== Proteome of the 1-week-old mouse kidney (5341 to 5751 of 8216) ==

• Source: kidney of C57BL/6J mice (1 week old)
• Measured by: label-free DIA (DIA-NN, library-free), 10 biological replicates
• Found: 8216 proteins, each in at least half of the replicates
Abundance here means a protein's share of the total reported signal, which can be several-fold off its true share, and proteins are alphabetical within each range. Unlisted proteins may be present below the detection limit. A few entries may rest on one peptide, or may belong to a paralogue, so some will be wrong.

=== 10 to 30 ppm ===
Ankrd46 (Ankyrin repeat domain-containing protein 46) [Q8BTZ5]; Aplp2 (Amyloid beta precursor like protein 2) [Q06335]; Arid2 (AT-rich interactive domain-containing protein 2) [E9Q7E2]; Arsa (Arylsulfatase A) [P50428]; Avl9 (Late secretory pathway protein AVL9 homolog) [Q80U56]; Bckdk (Branched-chain alpha-ketoacid dehydrogenase kinase) [O55028]; Bloc1s4 (Biogenesis of lysosome-related organelles complex 1 subunit 4) [Q8VED2]; Bod1 (Biorientation of chromosomes in cell division protein 1) [Q5SQY2]; Cldn10 (Claudin-10) [Q9Z0S6].
Crabp1 (Cellular retinoic acid-binding protein 1) [P62965]; Dcdc2 (Doublecortin domain-containing protein 2) [Q5DU00]; Dhrs11 (Dehydrogenase/reductase SDR family member 11) [Q3U0B3]; Dnph1 (5-hydroxymethyl-dUMP N-hydrolase) [Q80VJ3]; Dstyk (Dual serine/threonine and tyrosine protein kinase) [Q6XUX1]; Eml3 (Echinoderm microtubule-associated protein-like 3) [Q8VC03]; Fam171a2 (Protein FAM171A2) [A2A699]; Fbxo30 (F-box only protein 30) [Q8BJL1]; Ftsj3 (pre-rRNA 2'-O-ribose RNA methyltransferase FTSJ3) [Q9DBE9].
Gpalpp1 (GPALPP motifs-containing protein 1) [Q69ZC8]; Gramd1b (Protein Aster-B) [Q80TI0]; Hnf1b (Hepatocyte nuclear factor 1-beta) [P27889]; Igkv10-96 (Immunoglobulin kappa variable 10-96) [A0A140T8M1]; Il1rap (Interleukin-1 receptor accessory protein) [Q61730]; Ints12 (Integrator complex subunit 12) [Q9D168]; Kctd15 (BTB/POZ domain-containing protein KCTD15) [Q8K0E1]; Kidins220 (Kinase D-interacting substrate 220) [E9Q9B7]; Llph (Protein LLP homolog) [Q9D945].
Lrch3 (DISP complex protein LRCH3) [Q8BVU0]; Maea (E3 ubiquitin-protein transferase MAEA) [Q4VC33]; Mlf2 (Myeloid leukemia factor 2) [Q99KX1]; Mrps25 (Small ribosomal subunit protein mS25) [Q9D125]; Mtfp1 (Mitochondrial fission process protein 1) [Q9CRB8]; Mtif2 (Translation initiation factor IF-2, mitochondrial) [Q91YJ5]; Nbn (Nibrin) [Q9R207]; Ncor1 (Nuclear receptor corepressor 1) [Q60974]; Nemf (Ribosome quality control complex subunit NEMF) [Q8CCP0].
Rab27b (Ras-related protein Rab-27B) [Q99P58]; Rab3il1 (Guanine nucleotide exchange factor for Rab-3A) [Q8VDV3]; Rabep1 (Rab GTPase-binding effector protein 1) [O35551]; Ranbp9 (Ran-binding protein 9) [P69566]; Rmnd1 (Required for meiotic nuclear division protein 1 homolog) [Q8CI78]; Rpp25l (Ribonuclease P protein subunit p25-like protein) [Q99JH1]; Rsrc2 (Arginine/serine-rich coiled-coil protein 2) [A2RTL5]; Scai (Protein SCAI) [Q8C8N2]; Sdf2 (Stromal cell-derived factor 2) [Q9DCT5].
Selenos (Selenoprotein S) [Q9BCZ4]; Slc16a10 (Monocarboxylate transporter 10) [Q3U9N9]; Smim8 (Small integral membrane protein 8) [Q9CQQ0]; Sphk2 (Sphingosine kinase 2) [Q9JIA7]; Srpk2 (SRSF protein kinase 2) [O54781]; St3gal6 (Type 2 lactosamine alpha-2,3-sialyltransferase) [Q8VIB3]; Traf3 (TNF receptor-associated factor 3) [Q60803]; Ttc19 (Tetratricopeptide repeat protein 19, mitochondrial) [Q8CC21]; Ttc9c (Tetratricopeptide repeat protein 9C) [Q810A3].
Ubxn6 (UBX domain-containing protein 6) [Q99PL6]; Yif1a (Protein YIF1A) [Q91XB7]; Znf652 (Zinc finger protein 652) [Q5DU09].

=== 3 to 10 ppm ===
4930544G11Rik (RIKEN cDNA 4930544G11 gene) [Q9CR99]; Abi2 (Abl interactor 2) [P62484]; Adck1 (AarF domain-containing protein kinase 1) [Q9D0L4]; Adgre1 (Adhesion G protein-coupled receptor E1) [Q61549]; Aftph (Aftiphilin) [Q80WT5]; Aida (Axin interactor, dorsalization-associated protein) [Q8C4Q6]; Ak7 (Adenylate kinase 7) [Q9D2H2]; Akap1 (A-kinase anchor protein 1, mitochondrial) [O08715]; Akap13 (A-kinase anchor protein 13) [E9Q394]; Aktip (AKT-interacting protein) [Q64362]; Aldh1a7 (Aldehyde dehydrogenase, cytosolic 1) [O35945].
Angel2 (Protein angel homolog 2) [Q8K1C0]; Ank1 (Ankyrin-1) [Q02357]; Ankhd1 (Ankyrin repeat and KH domain-containing 1) [E9PUR0]; Ankzf1 (tRNA endonuclease ANKZF1) [Q80UU1]; Ap1g2 (AP-1 complex subunit gamma-like 2) [O88512]; Apcs (Serum amyloid P-component) [P12246]; Arb2a (Cotranscriptional regulator ARB2A) [Q3TNH5]; Armc6 (Armadillo repeat-containing protein 6) [Q8BNU0]; Asb6 (Ankyrin repeat and SOCS box protein 6) [Q91ZU1]; Ascc2 (Activating signal cointegrator 1 complex subunit 2) [Q91WR3]; Asns (Asparagine synthetase [glutamine-hydrolyzing]) [Q61024].
Aspdh (Aspartate dehydrogenase domain-containing protein) [Q9DCQ2]; Atp1a4 (Sodium/potassium-transporting ATPase subunit alpha-4) [Q9WV27]; Atp2b3 (Calcium-transporting ATPase) [Q0VF55]; Atp7a (Copper-transporting ATPase 1) [Q64430]; Atraid (All-trans retinoic acid-induced differentiation factor) [Q6PGD0]; AU041133 (Expressed sequence AU041133) [A0A0J9YVH3]; Axl (Tyrosine-protein kinase receptor UFO) [Q00993]; B3glct (Beta-1,3-glucosyltransferase) [Q8BHT6]; Bag4 (BAG family molecular chaperone regulator 4) [Q8CI61]; Baz1a (Bromodomain adjacent to zinc finger domain protein 1A) [O88379]; Bcl2 (Apoptosis regulator Bcl-2) [P10417].
Becn1 (Beclin-1) [O88597]; Bms1 (BMS1 homolog, ribosome assembly protein (Yeast)) [Q6PGF5]; Bok (Bcl-2-related ovarian killer protein) [O35425]; Borcs5 (BLOC-1-related complex subunit 5) [Q9D920]; Brd9 (Bromodomain-containing protein 9) [Q3UQU0]; Btla (B- and T-lymphocyte attenuator) [Q7TSA3]; C1galt1 (Glycoprotein-N-acetylgalactosamine 3-beta-galactosyltransferase 1) [Q9JJ06]; Cadm1 (Cell adhesion molecule 1) [Q8R5M8]; Camk2b (Calcium/calmodulin-dependent protein kinase type II subunit beta) [P28652]; Cap2 (Adenylyl cyclase-associated protein 2) [Q9CYT6]; Caskin2 (Caskin-2) [Q8VHK1].
Casp2 (Caspase-2) [P29594]; Casp9 (Caspase-9) [Q8C3Q9]; Cbll1 (E3 ubiquitin-protein ligase Hakai) [Q9JIY2]; Ccnh (Cyclin-H) [Q61458]; Cd59a (CD59A glycoprotein) [O55186]; Cemip2 (Cell surface hyaluronidase) [Q5FWI3]; Cep170b (Centrosomal protein of 170 kDa protein B) [Q80U49]; Cers5 (Ceramide synthase 5) [Q9D6K9]; Ces1f (Carboxylesterase 1F) [Q91WU0]; Cfd (Complement factor D) [P03953]; Chd2 (Chromodomain-helicase-DNA-binding protein 2) [E9PZM4].
Chlsn (Cholesin) [Q9CXL3]; Chrna4 (Neuronal acetylcholine receptor subunit alpha-4) [O70174]; Ciao3 (Cytosolic iron-sulfur assembly component 3) [Q7TMW6]; Cic (Protein capicua homolog) [Q924A2]; Cks1b (Cyclin-dependent kinases regulatory subunit 1) [P61025]; Cks2 (Cyclin-dependent kinases regulatory subunit 2) [P56390]; Cldnd1 (Claudin domain-containing protein 1) [Q9CQX5]; Cnot11 (CCR4-NOT transcription complex subunit 11) [Q9CWN7]; Coa5 (Cytochrome c oxidase assembly factor 5) [Q99M07]; Col20a1 (Collagen alpha-1(XX) chain) [Q923P0]; Cox16 (Cytochrome c oxidase assembly protein COX16 homolog, mitochondrial) [Q9CR63].
Cracdl (Capping protein-inhibiting regulator of actin-like) [E9Q3M9]; Cript (Cysteine-rich PDZ-binding protein) [O70333]; Crlf3 (Cytokine receptor-like factor 3) [Q9Z2L7]; Crtc1 (CREB-regulated transcription coactivator 1) [Q68ED7]; Crybg1 (Crystallin beta-gamma domain-containing 1) [A0A0G2JG52]; Ctif (CBP80/20-dependent translation initiation factor) [Q6PEE2]; Ctnnal1 (Alpha-catulin) [O88327]; Cxxc1 (CXXC-type zinc finger protein 1) [Q9CWW7]; Cyp2j6 (Cytochrome P450 2J6) [O54750]; Cyp4b1 (Cytochrome P450 4B1) [Q64462]; Daam1 (Disheveled-associated activator of morphogenesis 1) [Q8BPM0].
Daam2 (Disheveled-associated activator of morphogenesis 2) [Q80U19]; Dcaf1 (DDB1- and CUL4-associated factor 1) [Q80TR8]; Dcaf11 (DDB1- and CUL4-associated factor 11) [Q91VU6]; Dctpp1 (dCTP pyrophosphatase 1) [Q9QY93]; Dhrs7 (Dehydrogenase/reductase SDR family member 7) [Q9CXR1]; Dhx38 (RNA helicase) [Q80X98]; Dhx57 (Putative ATP-dependent RNA helicase DHX57) [Q6P5D3]; Dimt1 (Dimethyladenosine transferase) [Q9D0D4]; Dlk1 (Protein delta homolog 1) [Q09163]; Dmap1 (DNA methyltransferase 1-associated protein 1) [Q9JI44]; Dnlz (DNL-type zinc finger protein) [Q9D113].
Dock4 (Dedicator of cytokinesis protein 4) [P59764]; Dym (Dymeclin) [Q8CHY3]; Dync2h1 (Cytoplasmic dynein 2 heavy chain 1) [Q45VK7]; Ears2 (Nondiscriminating glutamyl-tRNA synthetase EARS2, mitochondrial) [Q9CXJ1]; Ebag9 (Receptor-binding cancer antigen expressed on SiSo cells) [Q9D0V7]; Eef1akmt2 (EEF1A lysine methyltransferase 2) [Q9D853]; Ehmt1 (Histone-lysine N-methyltransferase EHMT1) [Q5DW34]; Eif2d (Eukaryotic translation initiation factor 2D) [Q61211]; Elovl1 (Very long chain fatty acid elongase 1) [Q9JLJ5]; Elp5 (Elongator complex protein 5) [Q99L85]; Entpd2 (Ectonucleoside triphosphate diphosphohydrolase 2) [O55026].
Eps8l1 (Epidermal growth factor receptor kinase substrate 8-like protein 1) [Q8R5F8]; Erg (Transcriptional regulator ERG) [P81270]; Evi5l (Ecotropic viral integration site 5-like) [H3BKQ3]; Exoc6 (Exocyst complex component 6) [Q8R313]; Exog (Nuclease EXOG, mitochondrial) [Q8C163]; Fam241b (Protein FAM241B) [Q9D882]; Fam32a (Protein FAM32A) [Q9CR80]; Fastkd2 (FAST kinase domain-containing protein 2, mitochondrial) [Q922E6]; Fbxl20 (F-box/LRR-repeat protein 20) [Q9CZV8]; Fbxo3 (F-box only protein 3) [Q9DC63]; Fdx2 (Ferredoxin-2, mitochondrial) [Q9CPW2].
Fer (Tyrosine-protein kinase Fer) [P70451]; Fermt3 (Fermitin family homolog 3) [Q8K1B8]; Fgf1 (Fibroblast growth factor 1) [P61148]; Fgfr2 (Fibroblast growth factor receptor 2) [P21803]; Fn3k (Fructosamine-3-kinase) [Q9ER35]; Foxred1 (FAD-dependent oxidoreductase domain-containing protein 1) [Q3TQB2]; Gabpb1 (GA-binding protein subunit beta-1) [Q00420]; Galnt18 (Polypeptide N-acetylgalactosaminyltransferase 18) [Q8K1B9]; Galnt6 (Polypeptide N-acetylgalactosaminyltransferase 6) [Q8C7U7]; Gatb (Glutamyl-tRNA(Gln) amidotransferase subunit B, mitochondrial) [Q99JT1]; Gmeb2 (Glucocorticoid modulatory element-binding protein 2) [P58929].
Gna14 (Guanine nucleotide-binding protein subunit alpha-14) [P30677]; Gpr107 (Protein GPR107) [Q8BUV8]; Gpsm1 (G-protein-signaling modulator 1) [Q6IR34]; Grid2 (Glutamate receptor ionotropic, delta-2) [Q61625]; Gsdme (Gasdermin-E) [Q9Z2D3]; Hdac3 (Histone deacetylase 3) [O88895]; Hdc (Histidine decarboxylase) [P23738]; Hemk2 (Methyltransferase HEMK2) [Q6SKR2]; Hic1 (Hypermethylated in cancer 1 protein) [Q9R1Y5]; Hmg20a (High mobility group protein 20A) [Q9DC33]; Hook1 (Protein Hook homolog 1) [Q8BIL5].
Hpf1 (Histone PARylation factor 1) [Q8CFE2]; Hpn (Serine protease hepsin) [O35453]; Hsd17b2 (Estradiol 17-beta-dehydrogenase 2) [P51658]; Hyal2 (Hyaluronidase-2) [O35632]; Hycc2 (Hyccin 2) [Q8C729]; Ifi47 (GTP-binding protein) [Q61635]; Ift172 (Intraflagellar transport protein 172 homolog) [Q6VH22]; Ighv10-3 (Immunoglobulin heavy variable V10-3) [A0A075B5T6]; Ikbkg (NF-kappa-B essential modulator) [O88522]; Inpp5b (Type II inositol 1,4,5-trisphosphate 5-phosphatase) [Q8K337]; Inpp5d (Phosphatidylinositol 3,4,5-trisphosphate 5-phosphatase 1) [Q9ES52].
Ints14 (Integrator complex subunit 14) [Q8R3P6]; Ints2 (Integrator complex subunit 2) [Q80UK8]; Isca1 (Iron-sulfur cluster assembly 1 homolog, mitochondrial) [Q9D924]; Itfg1 (T-cell immunomodulatory protein) [Q99KW9]; Itgb2 (Integrin beta-2) [P11835]; Itgb4 (Integrin beta-4) [A2A863]; Itpr2 (Inositol 1,4,5-trisphosphate-gated calcium channel ITPR2) [Q9Z329]; Jmjd1c (Probable JmjC domain-containing histone demethylation protein 2C) [Q69ZK6]; Jph2 (Junctophilin-2) [Q9ET78]; Kank4 (KN motif and ankyrin repeat domain-containing protein 4) [Q6P9J5]; Kat7 (Histone acetyltransferase KAT7) [Q5SVQ0].
Kcnd1 (A-type voltage-gated potassium channel KCND1) [Q03719]; Kctd5 (BTB/POZ domain-containing protein KCTD5) [Q8VC57]; Kif1c (Kinesin-like protein KIF1C) [O35071]; Kif3a (Kinesin-like protein KIF3A) [P28741]; Kifbp (KIF-binding protein) [Q6ZPU9]; Kifc1 (Kinesin-like protein KIFC1) [Q9QWT9]; Kirrel1 (Kin of IRRE-like protein 1) [Q80W68]; Kti12 (Protein KTI12 homolog) [Q9D1R2]; Ldb1 (LIM domain-binding protein 1) [P70662]; Ldlrap1 (Low density lipoprotein receptor adapter protein 1) [Q8C142]; Lingo1 (Leucine-rich repeat and immunoglobulin-like domain-containing nogo receptor-interacting protein 1) [Q9D1T0].
Lpar1 (Lysophosphatidic acid receptor 1) [P61793]; Lrrc20 (Leucine-rich repeat-containing protein 20) [Q8CI70]; Lsg1 (Large subunit GTPase 1 homolog) [Q3UM18]; Ly6h (Lymphocyte antigen 6H) [Q9WUC3]; Man1a2 (Mannosyl-oligosaccharide 1,2-alpha-mannosidase IB) [P39098]; Man1b1 (Endoplasmic reticulum mannosyl-oligosaccharide 1,2-alpha-mannosidase) [A2AJ15]; Map4k1 (Mitogen-activated protein kinase kinase kinase kinase 1) [P70218]; Mcoln3 (Mucolipin-3) [Q8R4F0]; Meak7 (MTOR-associated protein MEAK7) [Q8K0P3]; Med1 (Mediator of RNA polymerase II transcription subunit 1) [Q925J9]; Med15 (Mediator of RNA polymerase II transcription subunit 15) [Q924H2].
Mef2d (Myocyte-specific enhancer factor 2D) [Q63943]; Mical3 ([F-actin]-monooxygenase MICAL3) [Q8CJ19]; Mif4gd (MIF4G domain-containing protein) [Q3UBZ5]; Miga2 (Mitoguardin 2) [Q8BK03]; Mrpl30 (Large ribosomal subunit protein uL30m) [Q9D7N6]; Mrpl57 (Large ribosomal subunit protein mL63) [Q9CQF8]; Mrtfb (Myocardin-related transcription factor B) [P59759]; Mtatp6 (ATP synthase F(0) complex subunit a) [P00848]; Mtm1 (Myotubularin) [Q9Z2C5]; Mtmr12 (Myotubularin-related protein 12) [Q80TA6]; Mycbp2 (E3 ubiquitin-protein ligase MYCBP2) [Q7TPH6].
Myo1g (Unconventional myosin-Ig) [Q5SUA5]; Myo9b (Unconventional myosin-IXb) [Q9QY06]; Myom3 (Myomesin-3) [A2ABU4]; Myorg (Myogenesis-regulating glycosidase) [Q69ZQ1]; Nanp (N-acylneuraminate-9-phosphatase) [Q9CPT3]; Ndc1 (Nucleoporin NDC1) [Q8VCB1]; Nfkb2 (Nuclear factor NF-kappa-B p100 subunit) [Q9WTK5]; Ngp (Neutrophilic granule protein) [O08692]; Nlrp4c (NACHT, LRR and PYD domains-containing protein 4C) [Q3TKR3]; Nme7 (Nucleoside diphosphate kinase homolog 7) [Q9QXL8]; Nol11 (Nucleolar protein 11) [Q8BJW5].
Nol4l (Nucleolar protein 4-like) [Q6DIB4]; Nubpl (Iron-sulfur cluster transfer protein NUBPL) [Q9CWD8]; Nudcd3 (NudC domain-containing protein 3) [Q8R1N4]; Nudt12 (NAD-capped RNA hydrolase NUDT12) [Q9DCN1]; Numbl (Numb-like protein) [O08919]; Ormdl1 (ORM1-like protein 1) [Q921I0]; Pam16 (Mitochondrial import inner membrane translocase subunit TIM16) [Q9CQV1]; Pank2 (Pantothenate kinase 2, mitochondrial) [Q7M753]; Pard3b (Partitioning defective 3 homolog B) [Q9CSB4]; Pax8 (Paired box protein Pax-8) [Q00288]; Paxbp1 (PAX3- and PAX7-binding protein 1) [P58501].
Pcdh7 (Protocadherin 7) [A0A0A6YY83]; Pcnt (Pericentrin) [P48725]; Pdgfra (Platelet-derived growth factor receptor alpha) [P26618]; Pdp1 ([Pyruvate dehydrogenase [acetyl-transferring]]-phosphatase 1, mitochondrial) [Q3UV70]; Pdp2 ([Pyruvate dehydrogenase [acetyl-transferring]]-phosphatase 2, mitochondrial) [Q504M2]; Pdpk1 (3-phosphoinositide-dependent protein kinase 1) [Q9Z2A0]; Pdxp (Chronophin) [P60487]; Pdzd8 (PDZ domain-containing protein 8) [B9EJ80]; Pex16 (Peroxisomal membrane protein PEX16) [Q91XC9]; Phactr2 (Phosphatase and actin regulator) [B1AVP0]; Phf14 (PHD finger protein 14) [Q9D4H9].
Phf6 (PHD finger protein 6) [Q9D4J7]; Pik3ca (Phosphatidylinositol 4,5-bisphosphate 3-kinase catalytic subunit alpha isoform) [P42337]; Pkd2l1 (Polycystin-2-like protein 1) [A2A259]; Pkp3 (Plakophilin-3) [Q9QY23]; Plaat3 (Phospholipase A and acyltransferase 3) [Q8R3U1]; Plac8 (Placenta-specific gene 8 protein) [Q9JI48]; Plcl1 (Inactive phospholipase C-like protein 1) [Q3USB7]; Pnkd (Probable thioesterase PNKD) [Q69ZP3]; Pon1 (Serum paraoxonase/arylesterase 1) [P52430]; Pou2f1 (POU domain, class 2, transcription factor 1) [P25425]; Ppp3cb (Serine/threonine-protein phosphatase 2B catalytic subunit beta isoform) [P48453].
Prepl (Prolyl endopeptidase-like) [Q8C167]; Prkag2 (5'-AMP-activated protein kinase subunit gamma-2) [Q91WG5]; Prkar1b (cAMP-dependent protein kinase type I-beta regulatory subunit) [P12849]; Prkcq (Protein kinase C theta type) [Q02111]; Psmb10 (Proteasome subunit beta type-10) [O35955]; Psmg3 (Proteasome assembly chaperone 3) [Q9CZH3]; Ptar1 (Protein prenyltransferase alpha subunit repeat-containing 1) [A0A494B9V8]; Ptcd2 (Pentatricopeptide repeat-containing protein 2, mitochondrial) [Q8R3K3]; Ptp4a2 (Protein tyrosine phosphatase type IVA 2) [O70274]; Ptprg (Receptor-type tyrosine-protein phosphatase gamma) [Q05909]; Ptprm (Receptor-type tyrosine-protein phosphatase mu) [P28828].
Q80WR5 (UPF0688 protein C1orf174 homolog); Q8C5K5 (Uncharacterized protein CXorf38 homolog); Q9D7E4 (UPF0449 protein C19orf25 homolog); Rab31 (Ras-related protein Rab-31) [Q921E2]; Rarres2 (Retinoic acid receptor responder protein 2) [Q9DD06]; Rbbp6 (E3 ubiquitin-protein ligase RBBP6) [P97868]; Rcl1 (RNA 3'-terminal phosphate cyclase-like protein) [Q9JJT0]; Rere (Arginine-glutamic acid dipeptide repeats protein) [Q80TZ9]; Rfc1 (Replication factor C subunit 1) [P35601]; Ripk3 (Receptor-interacting serine/threonine-protein kinase 3) [Q9QZL0]; Rmnd5a (E3 ubiquitin-protein ligase RMND5A) [Q80YQ8].
Rogdi (Protein rogdi homolog) [Q3TDK6]; Rpl32-ps (Putative large ribosomal subunit protein eL32') [P17932]; Rps19bp1 (Active regulator of SIRT1) [Q8C6B9]; Rps6kb2 (Ribosomal protein S6 kinase beta-2) [Q9Z1M4]; Rrm2 (Ribonucleoside-diphosphate reductase subunit M2) [P11157]; Rsf1 (Remodeling and spacing factor 1) [E9PWW9]; S100a8 (Protein S100-A8) [P27005]; Sash1 (SAM and SH3 domain-containing protein 1) [P59808]; Sbf1 (Myotubularin-related protein 5) [Q6ZPE2]; Scaf1 (Splicing factor, arginine/serine-rich 19) [Q5U4C3]; Scd1 (Acyl-CoA desaturase 1) [P13516].
Scfd2 (Sec1 family domain-containing protein 2) [Q8BTY8]; Scrn1 (Secernin-1) [Q9CZC8]; Sema4b (Semaphorin-4B) [Q62179]; Senp7 (Sentrin-specific protease 7) [Q8BUH8]; Sfswap (Splicing factor, suppressor of white-apricot homolog) [Q3USH5]; Sh3bp4 (SH3 domain-binding protein 4) [Q921I6]; Sipa1l3 (Signal-induced proliferation-associated 1-like protein 3) [G3X9J0]; Slc14a2 (Urea transporter 2) [Q8R4T9]; Slc15a2 (Solute carrier family 15 member 2) [Q9ES07]; Slc17a5 (Sialin) [Q8BN82]; Slc17a6 (Vesicular glutamate transporter 2) [Q8BLE7].
Slc22a28 (Predicted gene, EG434674) [B2RT89]; Slc25a35 (Solute carrier family 25 member 35) [Q5SWT3]; Slc25a46 (Mitochondrial outer membrane protein SLC25A46) [Q9CQS4]; Slc35b1 (Solute carrier family 35 member B1) [P97858]; Slc35f6 (Solute carrier family 35 member F6) [Q8VE96]; Slc38a10 (Solute carrier family 38 member 10) [Q5I012]; Slc39a6 (Zinc transporter ZIP6) [Q8C145]; Slc4a1ap (Solute carrier family 4 (anion exchanger), member 1, adaptor protein) [E9PX68]; Slc5a11 (Sodium/myo-inositol cotransporter 2) [Q8K0E3]; Slc9a1 (Sodium/hydrogen exchanger 1) [Q61165]; Smn1 (Survival motor neuron protein) [P97801].
Sntb1 (Beta-1-syntrophin) [Q99L88]; Snx29 (Sorting nexin-29) [Q9D3S3]; Snx30 (Sorting nexin-30) [Q8CE50]; Sowahc (Ankyrin repeat domain-containing protein SOWAHC) [Q8C0J6]; Spats2 (Spermatogenesis-associated serine-rich protein 2) [Q8K1N4]; Stard7 (StAR-related lipid transfer protein 7, mitochondrial) [Q8R1R3]; Sumf1 (Formylglycine-generating enzyme) [Q8R0F3]; Svep1 (Sushi, von Willebrand factor type A, EGF and pentraxin domain-containing protein 1) [A2AVA0]; Synj1 (Synaptojanin-1) [Q8CHC4]; Tanc2 (Protein TANC2) [A2A690]; Tapbp (Tapasin) [Q9R233].
Tarbp1 (tRNA (guanosine(18)-2'-O)-methyltransferase TARBP1) [E9Q368]; Tbc1d14 (TBC1 domain family member 14) [Q8CGA2]; Tbc1d22a (TBC1 domain family member 22A) [Q8R5A6]; Tbc1d23 (TBC1 domain family member 23) [Q8K0F1]; Tbc1d24 (TBC1 domain family member 24) [Q3UUG6]; Tbl1xr1 (F-box-like/WD repeat-containing protein TBL1XR1) [Q8BHJ5]; Tbpl1 (TATA box-binding protein-like 1) [P62340]; Tceal5 (Transcription elongation factor A protein-like 5) [Q8CCT4]; Tecpr1 (Tectonin beta-propeller repeat-containing protein 1) [Q80VP0]; Terf2 (Telomeric repeat-binding factor 2) [O35144]; Tfb1m (Dimethyladenosine transferase 1, mitochondrial) [Q8JZM0].
Tfeb (Transcription factor EB) [Q9R210]; Tigar (Fructose-2,6-bisphosphatase TIGAR) [Q8BZA9]; Tmem135 (Transmembrane protein 135) [Q9CYV5]; Tmem168 (Transmembrane protein 168) [Q91VX9]; Tmem223 (Transmembrane protein 223) [Q9CQE2]; Tmem245 (Transmembrane protein 245) [B1AZA5]; Tnxb (Tenascin XB) [A0A5F8MPH8]; Tor1a (Torsin-1A) [Q9ER39]; Tpd52l1 (Tumor protein D53) [O54818]; Tpx2 (Targeting protein for Xklp2) [A2APB8]; Traf2 (TNF receptor-associated factor 2) [P39429].
Trappc9 (Trafficking protein particle complex subunit 9) [Q3U0M1]; Trav7-5 (T cell receptor alpha variable 7-5) [A0A0G2JFX6]; Trim24 (Transcription intermediary factor 1-alpha) [Q64127]; Trip13 (Pachytene checkpoint protein 2 homolog) [Q3UA06]; Trmt6 (tRNA (adenine(58)-N(1))-methyltransferase non-catalytic subunit TRM6) [Q8CE96]; Trpv4 (Transient receptor potential cation channel subfamily V member 4) [Q9EPK8]; Tspan13 (Tetraspanin-13) [Q9D8C2]; Tspan15 (Tetraspanin-15) [F7BWT7]; Tspan33 (Tetraspanin-33) [Q8R3S2]; Tulp3 (Tubby-related protein 3) [O88413]; Tut7 (Terminal uridylyltransferase 7) [Q5BLK4].
Twsg1 (Twisted gastrulation protein homolog 1) [Q9EP52]; Ube2c (Ubiquitin-conjugating enzyme E2 C) [Q9D1C1]; Ubr2 (E3 ubiquitin-protein ligase UBR2) [Q6WKZ8]; Ubr3 (E3 ubiquitin-protein ligase UBR3) [Q5U430]; Ucp1 (Mitochondrial brown fat uncoupling protein 1) [P12242]; Uhrf1bp1 (UHRF1 (ICBP90)-binding protein 1) [B2KF50]; Upk1b (Uroplakin-1b) [Q9Z2C6]; Ushbp1 (Harmonin-binding protein USHBP1) [Q8R370]; Usp48 (Ubiquitin carboxyl-terminal hydrolase 48) [Q3V0C5]; Utp18 (U3 small nucleolar RNA-associated protein 18 homolog) [Q5SSI6]; Utp3 (Something about silencing protein 10) [Q9JI13].
Vma22 (Vacuolar ATPase assembly protein VMA22) [Q8VE99]; Vps50 (Syndetin) [Q8CI71]; Vps8 (Vacuolar protein sorting-associated protein 8 homolog) [Q0P5W1]; Washc2 (WASH complex subunit 2) [Q6PGL7]; Wdr4 (tRNA (guanine-N(7)-)-methyltransferase non-catalytic subunit WDR4) [Q9EP82]; Xiap (E3 ubiquitin-protein ligase XIAP) [Q60989]; Zdhhc13 (Palmitoyltransferase ZDHHC13) [Q9CWU2]; Znf148 (Zinc finger protein 148) [Q61624]; Znf330 (Zinc finger protein 330) [Q922H9]; Znf428 (Zinc finger protein 428) [Q8C1M2]; Znf865 (Zinc finger protein 865) [Q3U3I9].
Zng1 (Zinc-regulated GTPase metalloprotein activator 1) [Q8VEH6]; Zzef1 (Zinc finger ZZ-type and EF-hand domain-containing protein 1) [Q5SSH7].